**Hex2Cer 24:0**

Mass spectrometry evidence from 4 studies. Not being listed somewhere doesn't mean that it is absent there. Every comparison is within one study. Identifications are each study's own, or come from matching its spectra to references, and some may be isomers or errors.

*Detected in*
blood plasma (Homo sapiens): 1 study
T-47D cells (Homo sapiens): 1 study
A549 cells (Homo sapiens): 1 study
bone marrow-derived macrophages (Mus musculus): 1 study

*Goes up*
TLR9 ligand (48 h) vs untreated, in bone marrow-derived macrophages from male C57BL/6J mice: 2.7-fold (n=4)
TLR3 ligand (24 h) vs untreated, in bone marrow-derived macrophages differentiated in culture from C57BL/6J mice: 2-fold (n=4)
TLR4 ligand (24 h) vs untreated, in bone marrow-derived macrophages differentiated in culture from C57BL/6J mice: 1.9-fold (n=4)
TLR7 ligand (24 h) vs untreated, in bone marrow-derived macrophages differentiated in culture from C57BL/6J mice: 2.7-fold (n=4)
TLR9 ligand (24 h) vs untreated, in bone marrow-derived macrophages differentiated in culture from C57BL/6J mice: 1.8-fold (n=4); this study has 3 more such comparisons
TLR2 ligand (48 h) vs untreated, wild type, in bone marrow-derived macrophages from C57BL/6J mice: 1.6-fold (n=4)
TLR3 ligand (48 h) vs untreated, wild type, in bone marrow-derived macrophages from C57BL/6J mice: 2.1-fold (n=3)
TLR4 ligand (48 h) vs untreated, wild type, in bone marrow-derived macrophages from C57BL/6J mice: 1.8-fold (n=4)
TLR3 ligand (48 h) vs untreated, TRIF knockout, in bone marrow-derived macrophages from C57BL/6J mice: 1.7-fold (n=4)
TLR3 ligand (48 h) vs untreated, in bone marrow-derived macrophages from C57BL/6J mice: 1.8-fold (n=4)
TLR9 ligand (48 h) vs untreated, in bone marrow-derived macrophages from C57BL/6J mice: 3-fold (n=4)
TLR4 ligand (48 h) vs untreated, in MyD88 knockout, in bone marrow-derived macrophages from C57BL/6J mice: 2.4-fold (n=4)
interferon-beta vs untreated, in bone marrow-derived macrophages from C57BL/6J mice, wild-type: 2.2-fold (n=4)
TLR3 ligand vs untreated, in bone marrow-derived macrophages from C57BL/6J mice, wild-type: 2.4-fold (n=4)
TLR4 ligand vs untreated, in bone marrow-derived macrophages from C57BL/6J mice, wild-type: 4.8-fold (n=4)
giredestrant (1 nM, 7 days) vs DMSO, in human MCF-7 breast cancer cells: 2.3-fold (n=4)
giredestrant plus palbociclib (7 days) vs DMSO, in human MCF-7 breast cancer cells: 1.9-fold (n=4)
giredestrant (1 nM, 7 days) vs DMSO, in human T-47D breast cancer cells: 2.7-fold (n=4)
palbociclib (200 nM, 7 days) vs DMSO, in human T-47D breast cancer cells: 2-fold (n=4)
giredestrant plus palbociclib (7 days) vs DMSO, in human T-47D breast cancer cells: 4.2-fold (n=4)

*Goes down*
acetylated LDL preload vs untreated, in bone marrow-derived macrophages from male C57BL/6J mice: 1.8-fold (n=4)
TLR4 ligand (48 h) vs no ligand, both preloaded with acetylated LDL, in bone marrow-derived macrophages from male C57BL/6J mice: 2-fold (n=4)
interferon-gamma vs untreated, in IFNAR knockout cells, in bone marrow-derived macrophages from C57BL/6J mice, IFNAR knockout: quantified only in untreated (n=4)
TLR4 ligand plus interferon-gamma vs untreated, in IFNAR knockout cells, in bone marrow-derived macrophages from C57BL/6J mice, IFNAR knockout: 2.8-fold (n=4)